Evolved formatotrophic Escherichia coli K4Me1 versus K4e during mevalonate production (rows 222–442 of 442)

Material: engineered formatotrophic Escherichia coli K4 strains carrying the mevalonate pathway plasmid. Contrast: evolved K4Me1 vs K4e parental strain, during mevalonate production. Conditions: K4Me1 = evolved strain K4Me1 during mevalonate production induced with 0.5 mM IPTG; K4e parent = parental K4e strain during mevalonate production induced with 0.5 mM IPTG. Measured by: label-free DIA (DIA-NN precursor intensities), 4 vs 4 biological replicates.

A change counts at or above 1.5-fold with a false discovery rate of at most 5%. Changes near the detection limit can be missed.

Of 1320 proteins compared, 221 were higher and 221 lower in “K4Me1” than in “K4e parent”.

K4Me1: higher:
Gene name,Protein name,Fold
mppA,Periplasmic murein peptide-binding protein,2.2-fold
yrfF,Putative membrane protein IgaA homolog,2.2-fold
infB,Translation initiation factor IF-2,2.2-fold
argE,Acetylornithine deacetylase,2.2-fold
ybiT,Uncharacterized ABC transporter ATP-binding protein YbiT,2.2-fold
metB,Cystathionine gamma-synthase,2.2-fold
yicH,Uncharacterized protein YicH,2.2-fold
entB,Isochorismatase,2.1-fold
mipA,MltA-interacting protein,2.1-fold
bioD1,ATP-dependent dethiobiotin synthetase BioD 1,2.1-fold
pyrH,Uridylate kinase,2.1-fold
glnP,Glutamine transport system permease protein GlnP,2.1-fold
hisG,ATP phosphoribosyltransferase,2.1-fold
ruvA,Holliday junction ATP-dependent DNA helicase RuvA,2.1-fold
mukE,Chromosome partition protein MukE,2.1-fold
bamC,Outer membrane protein assembly factor BamC,2.1-fold
pepB,Peptidase B,2.1-fold
melA,Alpha-galactosidase,2.1-fold
eutL,Ethanolamine utilization protein EutL,2.1-fold
ndh,NADH dehydrogenase,2-fold
manX,PTS system mannose-specific EIIAB component,2-fold
yggN,Uncharacterized protein YggN,2-fold
hisJ,Histidine-binding periplasmic protein,2-fold
cyoA,Cytochrome bo(3) ubiquinol oxidase subunit 2,2-fold
aldA,Lactaldehyde dehydrogenase,2-fold
hrpA,ATP-dependent RNA helicase HrpA,2-fold
fruA,PTS system fructose-specific EIIBC component,2-fold
mglB,D-galactose-binding periplasmic protein,2-fold
nrdA,Ribonucleoside-diphosphate reductase 1 subunit alpha,2-fold
ygfF,Uncharacterized oxidoreductase YgfF,1.9-fold
ybgS,Uncharacterized protein YbgS,1.9-fold
nlpA,Lipoprotein 28,1.9-fold
argT,Lysine-arginine-ornithine-binding periplasmic protein,1.9-fold
prr,Gamma-aminobutyraldehyde dehydrogenase,1.9-fold
fadA,3-ketoacyl-CoA thiolase,1.9-fold
pyrF,Orotidine 5'-phosphate decarboxylase,1.9-fold
yagU,Inner membrane protein YagU,1.8-fold
fadM,Long-chain acyl-CoA thioesterase FadM,1.8-fold
lrp,Leucine-responsive regulatory protein,1.8-fold
tsx,Nucleoside-specific channel-forming protein tsx,1.8-fold
fabZ,3-hydroxyacyl-[acyl-carrier-protein] dehydratase FabZ,1.8-fold
Daci_0287,3-hydroxy-3-methylglutaryl coenzyme A reductase,1.8-fold
uxuA,Mannonate dehydratase,1.8-fold
cyoB,Cytochrome bo(3) ubiquinol oxidase subunit 1,1.8-fold
pyrI,Aspartate carbamoyltransferase regulatory chain,1.8-fold
artJ,ABC transporter arginine-binding protein 1,1.8-fold
trpB,Tryptophan synthase beta chain,1.8-fold
oppA,Periplasmic oligopeptide-binding protein,1.8-fold
thiE,Thiamine-phosphate synthase,1.8-fold
metL,Bifunctional aspartokinase/homoserine dehydrogenase 2,1.8-fold
spy,Spheroplast protein Y,1.8-fold
fucI,L-fucose isomerase,1.8-fold
glmU,Bifunctional protein GlmU,1.8-fold
fumC,Fumarate hydratase class II,1.8-fold
yajC,UPF0092 membrane protein YajC,1.8-fold
yedD,Uncharacterized lipoprotein YedD,1.8-fold
treA,Periplasmic trehalase,1.7-fold
glmM,Phosphoglucosamine mutase,1.7-fold
dadA,D-amino acid dehydrogenase small subunit,1.7-fold
nuoA,NADH-quinone oxidoreductase subunit A,1.7-fold
metC,Cystathionine beta-lyase MetC,1.7-fold
secD,Protein translocase subunit SecD,1.7-fold
ilvB,Acetolactate synthase isozyme 1 large subunit,1.7-fold
dcyD,D-cysteine desulfhydrase,1.7-fold
sufC,Probable ATP-dependent transporter SufC,1.7-fold
nagA,N-acetylglucosamine-6-phosphate deacetylase,1.7-fold
thrB,Homoserine kinase,1.7-fold
argG,Argininosuccinate synthase,1.7-fold
thrC,Threonine synthase,1.7-fold
dcrB,Protein DcrB,1.7-fold
clpX,ATP-dependent Clp protease ATP-binding subunit ClpX,1.7-fold
dppD,Dipeptide transport ATP-binding protein DppD,1.6-fold
hns,DNA-binding protein H-NS,1.6-fold
sodA,Superoxide dismutase,1.6-fold
yfhM,Uncharacterized lipoprotein YfhM,1.6-fold
ERG13,Hydroxymethylglutaryl-CoA synthase,1.6-fold
wzzB,Chain length determinant protein,1.6-fold
ydjN,Uncharacterized symporter YdjN,1.6-fold
yfiQ,Uncharacterized protein YfiQ,1.6-fold
gnd,"6-phosphogluconate dehydrogenase, decarboxylating",1.6-fold
pepA,Cytosol aminopeptidase,1.6-fold
ahpF,Alkyl hydroperoxide reductase subunit F,1.6-fold
pnp,Polyribonucleotide nucleotidyltransferase,1.6-fold
ptsG,PTS system glucose-specific EIICB component,1.6-fold
ppiD,Peptidyl-prolyl cis-trans isomerase D,1.6-fold
pntB,NAD(P) transhydrogenase subunit beta,1.6-fold
clpP,ATP-dependent Clp protease proteolytic subunit,1.6-fold
nuoG,NADH-quinone oxidoreductase subunit G,1.6-fold
zwf,Glucose-6-phosphate 1-dehydrogenase,1.6-fold
fdhE,Protein FdhE,1.6-fold
ftsZ,Cell division protein FtsZ,1.6-fold
metN,Methionine import ATP-binding protein MetN,1.6-fold
cydA,Cytochrome bd-I ubiquinol oxidase subunit 1,1.6-fold
pepN,Aminopeptidase N,1.6-fold
ompT,Protease 7,1.6-fold
trpC,Tryptophan biosynthesis protein TrpCF,1.6-fold
mrcB,Penicillin-binding protein 1B,1.6-fold
mlaA,Probable phospholipid-binding lipoprotein MlaA,1.5-fold
rraA,Regulator of ribonuclease activity A,1.5-fold
dapD,"2,3,4,5-tetrahydropyridine-2,6-dicarboxylate N-succinyltransferase",1.5-fold
trpE,Anthranilate synthase component 1,1.5-fold
argI,Ornithine carbamoyltransferase chain I,1.5-fold
yjeI,Uncharacterized protein YjeI,1.5-fold
minE,Cell division topological specificity factor,1.5-fold
rnr,Ribonuclease R,1.5-fold
moaB,Molybdenum cofactor biosynthesis protein B,1.5-fold
atoB,Acetyl-CoA acetyltransferase,1.5-fold
pheA,P-protein,1.5-fold
hisD,Histidinol dehydrogenase,1.5-fold
ompR,Transcriptional regulatory protein OmpR,1.5-fold
dacC,D-alanyl-D-alanine carboxypeptidase DacC,1.5-fold
argH,Argininosuccinate lyase,1.5-fold
trpA,Tryptophan synthase alpha chain,1.5-fold

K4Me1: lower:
Symbol,Protein name,Fold
gpsA,Glycerol-3-phosphate dehydrogenase,2.1-fold
rlpA,Rare lipoprotein A,2.1-fold
sbmC,DNA gyrase inhibitor,2-fold
ydiJ,Uncharacterized protein YdiJ,2-fold
yeiG,S-formylglutathione hydrolase YeiG,2-fold
mfd,Transcription-repair-coupling factor,2-fold
sucD,Succinyl-CoA ligase,2-fold
rob,Right origin-binding protein,2-fold
yebC,Probable transcriptional regulatory protein YebC,2-fold
purB,Adenylosuccinate lyase,2-fold
rpiA,Ribose-5-phosphate isomerase A,2-fold
osmY,Osmotically-inducible protein Y,2-fold
metJ,Met repressor,2-fold
rseB,Sigma-E factor regulatory protein RseB,2-fold
btuE,Vitamin B12 transport periplasmic protein BtuE,2-fold
eco,Ecotin,1.9-fold
frr,Ribosome-recycling factor,1.9-fold
rcsD,Phosphotransferase RcsD,1.9-fold
hchA,Molecular chaperone Hsp31 and glyoxalase 3,1.9-fold
yihD,Protein YihD,1.9-fold
ybgK,Uncharacterized protein YbgK,1.9-fold
glnS,Glutamine--tRNA ligase,1.9-fold
yiaF,Uncharacterized protein YiaF,1.9-fold
yhbY,RNA-binding protein YhbY,1.9-fold
pflB,Formate acetyltransferase 1,1.9-fold
pykF,Pyruvate kinase I,1.9-fold
mdoH,Glucans biosynthesis glucosyltransferase H,1.9-fold
ybgF,Uncharacterized protein YbgF,1.9-fold
rluB,Ribosomal large subunit pseudouridine synthase B,1.9-fold
purL,Phosphoribosylformylglycinamidine synthase,1.9-fold
acnB,Aconitate hydratase 2,1.9-fold
ycbL,Uncharacterized protein YcbL,1.9-fold
phnB,Protein PhnB,1.9-fold
acnA,Aconitate hydratase 1,1.8-fold
yhiI,Uncharacterized protein YhiI,1.8-fold
guaB,Inosine-5'-monophosphate dehydrogenase,1.8-fold
yajG,Uncharacterized lipoprotein YajG,1.8-fold
xseB,Exodeoxyribonuclease 7 small subunit,1.8-fold
tktB,Transketolase 2,1.8-fold
hslO,33 kDa chaperonin,1.8-fold
ptsH,Phosphocarrier protein HPr,1.8-fold
otsA,"Alpha,alpha-trehalose-phosphate synthase",1.8-fold
grpE,Protein GrpE,1.8-fold
yqjG,Glutathionyl-hydroquinone reductase YqjG,1.8-fold
ycaR,UPF0434 protein YcaR,1.8-fold
sthA,Soluble pyridine nucleotide transhydrogenase,1.8-fold
orn,Oligoribonuclease,1.8-fold
ydiH,Uncharacterized protein YdiH,1.8-fold
msrB,Peptide methionine sulfoxide reductase MsrB,1.8-fold
chbB,"N,N'-diacetylchitobiose-specific phosphotransferase enzyme IIB component",1.8-fold
tyrB,Aromatic-amino-acid aminotransferase,1.8-fold
groL,60 kDa chaperonin,1.8-fold
yhbO,Protein YhbO,1.8-fold
thiM,Hydroxyethylthiazole kinase,1.8-fold
rplY,50S ribosomal protein L25,1.8-fold
ybaA,Uncharacterized protein YbaA,1.7-fold
nfi,Endonuclease V,1.7-fold
ybhG,UPF0194 membrane protein YbhG,1.7-fold
rpsT,30S ribosomal protein S20,1.7-fold
katG,Catalase-peroxidase,1.7-fold
sdaA,L-serine dehydratase 1,1.7-fold
rplM,50S ribosomal protein L13,1.7-fold
plsX,Phosphate acyltransferase,1.7-fold
apt,Adenine phosphoribosyltransferase,1.7-fold
ybbN,Uncharacterized protein YbbN,1.7-fold
ynhG,"Probable L,D-transpeptidase YnhG",1.7-fold
yhjJ,Protein YhjJ,1.7-fold
dksA,RNA polymerase-binding transcription factor DksA,1.7-fold
uvrA,UvrABC system protein A,1.7-fold
yedP,Putative mannosyl-3-phosphoglycerate phosphatase,1.7-fold
sucC,Succinyl-CoA ligase,1.7-fold
purA,Adenylosuccinate synthetase,1.7-fold
tam,Trans-aconitate 2-methyltransferase,1.7-fold
yegP,UPF0339 protein YegP,1.6-fold
yeiP,Elongation factor P-like protein,1.6-fold
rpmA,50S ribosomal protein L27,1.6-fold
mscS,Small-conductance mechanosensitive channel,1.6-fold
gatY,"D-tagatose-1,6-bisphosphate aldolase subunit GatY",1.6-fold
ydhS,Uncharacterized protein YdhS,1.6-fold
rpsQ,30S ribosomal protein S17,1.6-fold
prfC,Peptide chain release factor 3,1.6-fold
glnB,Nitrogen regulatory protein P-II 1,1.6-fold
yceF,Maf-like protein YceF,1.6-fold
yajQ,UPF0234 protein YajQ,1.6-fold
ygfB,UPF0149 protein YgfB,1.6-fold
gatZ,"D-tagatose-1,6-bisphosphate aldolase subunit GatZ",1.6-fold
cysI,Sulfite reductase,1.6-fold
yibF,Uncharacterized GST-like protein YibF,1.6-fold
yajL,Chaperone protein YajL,1.6-fold
yciO,Uncharacterized protein YciO,1.6-fold
cspE,Cold shock-like protein CspE,1.6-fold
ddlA,D-alanine--D-alanine ligase A,1.6-fold
mdh,Malate dehydrogenase,1.6-fold
guaA,GMP synthase [glutamine-hydrolyzing],1.6-fold
ppiB,Peptidyl-prolyl cis-trans isomerase B,1.6-fold
gcvP,Glycine dehydrogenase (decarboxylating),1.6-fold
yhhW,"Quercetin 2,3-dioxygenase",1.6-fold
rmlA1,Glucose-1-phosphate thymidylyltransferase 1,1.5-fold
leuS,Leucine--tRNA ligase,1.5-fold
sodC,Superoxide dismutase,1.5-fold
ridA,Enamine/imine deaminase,1.5-fold
ppsR,Phosphoenolpyruvate synthase regulatory protein,1.5-fold
ubiF,"2-octaprenyl-3-methyl-6-methoxy-1,4-benzoquinol hydroxylase",1.5-fold
ybaB,Nucleoid-associated protein YbaB,1.5-fold
kdgK,2-dehydro-3-deoxygluconokinase,1.5-fold
rplX,50S ribosomal protein L24,1.5-fold
tpiA,Triosephosphate isomerase,1.5-fold
adk,Adenylate kinase,1.5-fold